**rdgC Recombination-associated protein RdgC in Proteus mirabilis**

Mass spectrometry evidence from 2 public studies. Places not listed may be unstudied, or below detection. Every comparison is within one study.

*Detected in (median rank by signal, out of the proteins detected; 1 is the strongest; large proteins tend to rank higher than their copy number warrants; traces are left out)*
- biofilm (Proteus mirabilis with Escherichia coli with Enterococcus faecalis) | #890 of 5700 (1 study)
- biofilm (Proteus mirabilis with Escherichia coli) | #870 of 5300 (1 study)
- biofilm (Proteus mirabilis with Enterococcus faecalis) | #870 of 5000 (1 study)
- cultured cells | #620 of 1700 (1 study)